## Small ribosomal subunit protein eS28 (Rps28) in Mus musculus (entries 1 to 274 of 549)

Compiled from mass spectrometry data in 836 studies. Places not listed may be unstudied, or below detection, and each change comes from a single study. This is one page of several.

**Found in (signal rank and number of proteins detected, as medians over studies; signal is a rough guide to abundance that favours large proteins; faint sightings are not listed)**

  BMA3.1A7 cells — #29 of 5500 (1 study)
  J774A.1 cells — #36 of 5900 (1 study)
  pancreatic cancer organoids — #43 of 5100 (1 study)
  Hepa 1-6 cells — #52 of 6100 (2 studies, 21 to 83)
  CGR8 cells — #55 of 6000 (1 study)
  Hoxb8 progenitor cells — #61 of 4800 (1 study)
  neuroblastoma tumor — #83 of 8200 (2 studies, 77 to 89)
  oocytes and preimplantation embryos — #48 of 2600 (1 study)
  pancreatic cancer cells — #100 of 7100 (1 study)
  small intestine — #100 of 6000 (2 studies, 76 to 130)
  pancreatic beta cells — #74 of 2700 (2 studies, 37 to 110)
  Paneth cells (Mus musculus with Salmonella enterica) — #100 of 4600 (1 study)
  small cell lung cancer cells — #120 of 5700 (1 study)
  Paneth cells — #100 of 4600 (1 study)
  large intestine — #130 of 7300 (1 study)
  BV-2 cells — #120 of 6000 (5 studies, 39 to 200)
  mini-oocytes — #130 of 6000 (1 study)
  activated T cells — #83 of 2300 (1 study)
  MEF cells — #130 of 5100 (1 study)
  peritoneal macrophages — #150 of 6800 (1 study)
  prostate — #100 of 3100 (2 studies, 95 to 110)
  hematopoietic progenitor cells — #150 of 6600 (1 study)
  Pfa1 cells — #120 of 4100 (1 study)
  jejunum — #140 of 5400 (3 studies, 61 to 260)
  cancer-associated fibroblasts — #150 of 5500 (1 study)
  marginal zone B cells — #140 of 4900 (1 study)
  splenic marginal zone B cells — #140 of 4900 (1 study)
  Pfa1 embryonic fibroblasts — #88 of 1900 (1 study)
  CD8+ T cells — #170 of 6500 (15 studies, middle half 84 to 410)
  Neuro-2a cells — #150 of 5200 (4 studies, 63 to 650)
  cultured microglia — #180 of 7000 (1 study)
  pancreas — #130 of 4000 (4 studies, 52 to 370)
  C2C12 myoblasts — #89 of 1700 (1 study)
  stomach — #200 of 7700 (3 studies, 180 to 350)
  hippocampal CA pyramidal cell layer — #140 of 3800 (1 study)
  mammary tumor cells — #120 of 2800 (2 studies, 66 to 180)
  3T3-L1 adipocytes — #130 of 3000 (1 study)
  embryonic fibroblasts — #170 of 4800 (26 studies, middle half 120 to 460)
  renal proximal tubule cells — #110 of 2000 (1 study)
  gonadal adipose tissue — #200 of 6400 (1 study)
  pre-B cells — #140 of 3000 (2 studies, 20 to 250)
  spleen — #210 of 6600 (11 studies, middle half 110 to 390)
  thymus — #230 of 7800 (3 studies, 140 to 420)
  RAW264.7 cells — #170 of 3800 (6 studies, 34 to 910)
  intestine — #240 of 7600 (3 studies, 64 to 2900)
  AML12 cells — #180 of 4100 (3 studies, 48 to 460)
  C2C12 myotubes — #170 of 3700 (4 studies, 110 to 1200)
  γδT17 cells — #220 of 6100 (1 study)
  primary hepatocytes — #200 of 4900 (2 studies, 29 to 380)
  pelvis — #230 of 6100 (1 study)
  induced regulatory T cells — #180 of 3800 (1 study)
  immortalized bone marrow-derived macrophages — #200 of 4400 (5 studies, 34 to 1200)
  pancreatic islets — #230 of 5500 (7 studies, 110 to 670)
  activated splenocytes — #220 of 5000 (1 study)
  cortical GFP-negative cells — #200 of 3900 (2 studies, 140 to 250)
  Renca cells — #95 of 920 (1 study)
  liver-recruited macrophages — #210 of 4600 (1 study)
  cardiac outflow tract — #250 of 6200 (1 study)
  dorsal root ganglion — #280 of 7900 (3 studies, 240 to 3500)
  Hoxb8-derived macrophages — #210 of 4300 (1 study)
  granulosa cells — #180 of 3200 (1 study)
  splenic red pulp macrophages — #260 of 6400 (1 study)
  forearm bone — #260 of 6400 (1 study)
  kidney medullary cells — #210 of 4200 (1 study)
  dentate gyrus granule cell layer — #200 of 3700 (1 study)
  embryonic stem cells — #240 of 4900 (26 studies, middle half 92 to 500)
  cytotoxic T cells — #270 of 6600 (5 studies, 170 to 760)
  fetal liver HSPCs — #220 of 3800 (1 study)
  abscess interface (Mus musculus with Staphylococcus aureus) — #170 of 2200 (1 study)
  hepatoma cells — #340 of 8600 (1 study)
  LSK hematopoietic stem and progenitor cells — #150 of 1500 (1 study)
  gonadal white adipocytes — #330 of 7600 (1 study)
  bEnd.3 cells — #280 of 5300 (2 studies, 44 to 510)
  primary myoblasts — #280 of 5000 (2 studies, 270 to 280)
  IMG microglial cells — #350 of 7700 (2 studies, 210 to 490)
  cortical neurons — #290 of 5200 (8 studies, middle half 260 to 1100)
  paw skin — #340 of 6900 (2 studies, 320 to 370)
  blood progenitor cells — #380 of 8300 (1 study)
  inhibitory forebrain neurons — #260 of 3800 (1 study)
  pluripotent stem cells — #350 of 7000 (1 study)
  subcutaneous white adipose tissue — #340 of 6100 (3 studies, 240 to 500)
  embryonic cerebral cortex — #340 of 6200 (2 studies, 100 to 580)
  NIH-3T3 cells — #280 of 3900 (9 studies, middle half 180 to 460)
  intestinal epithelial cells — #380 of 7300 (1 study)
  femur — #280 of 3700 (2 studies, 170 to 390)
  skin — #240 of 2600 (4 studies, 140 to 1400)
  MutuDC cells — #380 of 6400 (1 study)
  MPC3 cells — #240 of 2500 (1 study)
  bone marrow — #240 of 2600 (5 studies, 110 to 690)
  Th17 cells — #270 of 3100 (1 study)
  MIN6 cells — #370 of 5600 (2 studies, 280 to 460)
  spleen T cells — #280 of 3300 (1 study)
  CD4+ T cells — #390 of 6100 (9 studies, middle half 170 to 980)
  Ba/F3 cells — #360 of 4900 (3 studies, 220 to 610)
  blood myeloid cells — #400 of 6000 (1 study)
  pancreatic epithelial cells — #380 of 5400 (1 study)
  somites — #460 of 7500 (1 study)
  aortic root — #270 of 2400 (1 study)
  Hoxb8-derived neutrophils — #340 of 3900 (1 study)
  activated B cells — #480 of 7800 (2 studies, 200 to 770)
  colon (Mus musculus with Citrobacter rodentium) — #380 of 4700 (1 study)
  tail tendon — #270 of 2300 (1 study)
  kidney abscess (Mus musculus with Staphylococcus aureus) — #260 of 2100 (1 study)
  mIMCD-3 cells — #410 of 5100 (2 studies, 120 to 710)
  midbrain — #410 of 5100 (1 study)
  calvaria — #400 of 4600 (1 study)
  GT1-7 cells — #360 of 3700 (1 study)
  calvarial osteoblasts — #410 of 4800 (1 study)
  immortalized macrophages — #360 of 3400 (2 studies, 140 to 590)
  small intestine epithelium — #410 of 4200 (2 studies, 300 to 520)
  blastocyst — #410 of 4200 (5 studies, 79 to 620)
  glomeruli — #620 of 9700 (1 study)
  muscle stem cells — #490 of 5900 (2 studies, 260 to 720)
  astrocytes — #530 of 6800 (2 studies, 130 to 920)
  MC3T3 cells — #140 of 480 (1 study)
  bone marrow-derived macrophages (Mus musculus with Mycobacterium avium) — #300 of 2100 (1 study)
  spinal cord stem cell cultures — #460 of 4900 (1 study)
  posterior presomitic mesoderm — #570 of 7400 (1 study)
  head — #500 of 5800 (1 study)
  ileum — #400 of 3600 (2 studies, 190 to 620)
  intestinal organoids — #460 of 4600 (3 studies, 130 to 490)
  macrophages — #510 of 5500 (2 studies, 120 to 900)
  leukemia stem cells — #540 of 6100 (2 studies, 94 to 980)
  ileum (Mus musculus with Schistosoma mansoni) — #230 of 1100 (1 study)
  neural stem cells — #450 of 4000 (3 studies, 55 to 760)
  iKras PDAC cells — #510 of 5100 (1 study)
  naive CD4+ T cells — #440 of 3800 (3 studies, 330 to 1200)
  distal colon — #550 of 6000 (1 study)
  visceral adipose tissue — #570 of 6300 (2 studies, 210 to 920)
  left atrium — #520 of 5300 (2 studies, 360 to 680)
  PMJ2-R cells — #140 of 370 (1 study)
  right atrium — #540 of 5500 (2 studies, 370 to 710)
  spinal cord — #430 of 3500 (3 studies, 370 to 790)
  T cells — #520 of 5100 (4 studies, 310 to 1600)
  microglia — #570 of 6000 (9 studies, middle half 480 to 870)
  RIL-175 cells — #320 of 1900 (1 study)
  soleus muscle — #500 of 4500 (6 studies, 280 to 1800)
  NCU10K cells — #450 of 3600 (1 study)
  Y1 cells — #430 of 3400 (1 study)
  full-grown oocytes — #430 of 3200 (2 studies, 350 to 510)
  AML cells — #580 of 5600 (1 study)
  intestinal dendritic cells — #180 of 580 (1 study)
  intestinal crypts — #470 of 3800 (2 studies, 370 to 580)
  tenocytes — #610 of 6200 (1 study)
  humerus — #120 of 240 (1 study)
  circle of Willis — #500 of 4000 (1 study)
  gastruloids — #560 of 5000 (1 study)
  peritoneal exudate cells — #560 of 4700 (1 study)
  cardiac endothelial cells — #380 of 2100 (1 study)
  brown adipose tissue — #500 of 3800 (10 studies, middle half 420 to 610)
  bone marrow-derived macrophages — #490 of 3600 (13 studies, middle half 250 to 1300)
  activated CD4+ T cells — #560 of 4600 (2 studies, 430 to 680)
  LM3 cells — #630 of 5800 (1 study)
  round spermatids — #600 of 5200 (1 study)
  proximal colon — #640 of 5900 (1 study)
  right ventricle — #580 of 4800 (4 studies, 380 to 840)
  glomerulus — #550 of 4200 (5 studies, 58 to 2400)
  skeletal muscle — #500 of 3500 (14 studies, middle half 350 to 1100)
  C2C12 cells — #670 of 6100 (2 studies, 120 to 1200)
  osteoclasts — #510 of 3400 (1 study)
  colon crypt stem cells — #350 of 1600 (1 study)
  anterior presomitic mesoderm — #760 of 7500 (1 study)
  lung — #650 of 5400 (18 studies, middle half 280 to 1300)
  mast cells — #720 of 6600 (1 study)
  liver — #600 of 4500 (89 studies, middle half 280 to 960)
  oocytes — #470 of 2800 (6 studies, 160 to 980)
  colon — #520 of 3400 (11 studies, middle half 330 to 620)
  spinal cord macrophages — #820 of 8400 (1 study)
  spleen B cells — #700 of 5900 (2 studies, 620 to 780)
  cecal submucosal edema — #420 of 2100 (1 study)
  retinal progenitor cells — #640 of 4700 (1 study)
  colon absorptive progenitor cells — #380 of 1600 (1 study)
  ovary — #780 of 6900 (2 studies, 190 to 1400)
  hematopoietic stem cells — #370 of 1500 (3 studies, 170 to 720)
  neural progenitor cells — #460 of 2400 (3 studies, 180 to 580)
  cortical cultures — #490 of 2700 (2 studies, 27 to 950)
  brainstem — #690 of 5000 (2 studies, 370 to 1000)
  brain endothelial cells — #640 of 4300 (5 studies, 380 to 860)
  testis — #780 of 5900 (7 studies, 260 to 1600)
  bone marrow-derived dendritic cells — #540 of 2900 (2 studies, 460 to 630)
  gastrocnemius muscle — #570 of 3100 (6 studies, 500 to 790)
  lung tumor-derived cells — #450 of 1800 (1 study)
  CT26 cells — #490 of 2100 (1 study)
  colon secretory progenitor cells — #360 of 1100 (1 study)
  lens — #590 of 3100 (2 studies, 350 to 830)
  natural killer cells — #730 of 4600 (1 study)
  sciatic nerve — #860 of 6400 (5 studies, 470 to 1600)
  hepatocytes — #780 of 5300 (4 studies, 18 to 3600)
  colonic mucus — #420 of 1500 (1 study)
  monocytic MDSCs — #470 of 1900 (1 study)
  naive CD8+ T cells — #740 of 4700 (2 studies, 540 to 940)
  colon enterocytes — #430 of 1500 (1 study)
  superior mesenteric artery — #550 of 2400 (1 study)
  Purkinje cells — #580 of 2600 (1 study)
  fibroblasts — #900 of 6400 (2 studies, 410 to 1400)
  bone marrow pro/pre-B cells — #740 of 4200 (1 study)
  preMegE bone marrow progenitors — #740 of 4200 (1 study)
  cecum — #740 of 4200 (1 study)
  epididymal white adipose tissue — #800 of 4800 (5 studies, 290 to 1700)
  pericytes — #820 of 5000 (1 study)
  bone marrow-derived dendritic cells (Mus musculus with Murine coronavirus) — #590 of 2600 (1 study)
  cochlea — #420 of 1300 (1 study)
  left ventricle — #800 of 4700 (6 studies, 360 to 1700)
  tear fluid — #420 of 1300 (2 studies, 370 to 470)
  thoracic aorta — #1000 of 7900 (1 study)
  kidney cortex — #500 of 1700 (2 studies, 280 to 730)
  EpH4 cells — #520 of 1800 (1 study)
  preCFU-E bone marrow progenitors — #810 of 4400 (1 study)
  bone marrow neutrophils — #780 of 4000 (3 studies, 190 to 1900)
  retina — #820 of 4400 (13 studies, middle half 340 to 980)
  Th2 cells — #1000 of 7200 (2 studies, 800 to 1300)
  reticulocytes — #550 of 2000 (1 study)
  aorta — #650 of 2800 (6 studies, 510 to 1000)
  trachea — #440 of 1300 (1 study)
  kidney — #900 of 5100 (23 studies, middle half 500 to 1500)
  embryo — #930 of 5400 (2 studies, 290 to 1600)
  colon tuft cells — #360 of 830 (1 study)
  hypothalamus — #980 of 6000 (7 studies, 490 to 1700)
  E0771 cells — #990 of 6000 (1 study)
  germinal vesicle oocytes — #800 of 3800 (2 studies, 780 to 820)
  cerebellum — #790 of 3600 (11 studies, middle half 580 to 1300)
  adipose tissue — #1100 of 6500 (1 study)
  heart — #790 of 3500 (30 studies, middle half 480 to 1100)
  reprogrammed hepatocytes — #830 of 3800 (1 study)
  back skin — #810 of 3600 (1 study)
  extensor digitorum longus muscle — #800 of 3400 (2 studies, 610 to 980)
  heart left ventricle — #820 of 3500 (4 studies, 600 to 3300)
  cortical neurons (Mus musculus with West Nile virus) — #960 of 4800 (1 study)
  skin fibroblasts — #1000 of 5400 (1 study)
  morula — #680 of 2400 (4 studies, 89 to 940)
  preosteoclasts — #1000 of 5600 (1 study)
  motor cortex — #640 of 2100 (1 study)
  type II pneumocytes — #560 of 1600 (1 study)
  amniotic fluid — #320 of 530 (1 study)
  colon epithelial cells — #970 of 4700 (5 studies, 230 to 4600)
  bone marrow inflammatory monocytes — #1200 of 6700 (1 study)
  cerebrospinal fluid — #730 of 2500 (2 studies, 610 to 840)
  lineage-negative bone marrow cells — #930 of 4000 (1 study)
  Hoxb8-FL cells — #750 of 2600 (1 study)
  cortical cultures (Mus musculus with Human alphaherpesvirus 1) — #950 of 4100 (1 study)
  tibialis anterior muscle — #660 of 2000 (3 studies, 250 to 680)
  bone marrow monocytes — #960 of 4100 (1 study)
  spinal cord neural stem cells — #1100 of 5400 (1 study)
  cortico-hippocampal neurons — #970 of 3800 (1 study)
  8-cell embryo — #770 of 2400 (3 studies, 570 to 1600)
  brain — #1100 of 5300 (39 studies, middle half 730 to 1700)
  alveolar macrophages — #1000 of 4000 (1 study)
  spermatogonia — #1100 of 4600 (1 study)
  hippocampus — #1000 of 4300 (40 studies, middle half 590 to 1800)
  submandibular gland — #990 of 3900 (1 study)
  cardiomyocytes — #680 of 1800 (3 studies, 430 to 960)
  seminal vesicle — #380 of 560 (1 study)
  skeletal muscle fibers — #660 of 1700 (2 studies, 340 to 980)
  neocortex — #1200 of 5100 (1 study)
  N9 microglia — #1300 of 6300 (1 study)
  corpus callosum — #1200 of 5100 (2 studies)
  hippocampal neurons — #1400 of 7300 (2 studies, 1000 to 1800)
  lens fiber cells — #810 of 2300 (1 study)
  striatum — #1200 of 5100 (9 studies, middle half 850 to 2700)
  MII oocytes — #1200 of 5200 (3 studies, 1000 to 1600)
  lung adenocarcinoma cells — #1300 of 5500 (1 study)
  forebrain excitatory neurons — #1200 of 4700 (1 study)
  sublingual gland — #1100 of 3900 (1 study)
  pulmonary artery smooth muscle cells — #830 of 2200 (1 study)
  saliva — #930 of 2700 (1 study)
  CLU177 cells — #1200 of 4100 (1 study)
  forepaw — #1100 of 3500 (1 study)
  triceps brachii muscle — #810 of 2000 (1 study)
  quadriceps muscle — #1000 of 3100 (3 studies, 600 to 1600)
  kidney (Mus musculus with Mouse kidney parvovirus) — #830 of 2100 (1 study)
  cortex — #1200 of 4200 (3 studies, 560 to 1700)
  podocytes — #1400 of 5500 (2 studies, 840 to 1900)
  muscle satellite cells — #970 of 2700 (1 study)
  subcutaneous adipose tissue — #1500 of 6200 (2 studies, 510 to 2500)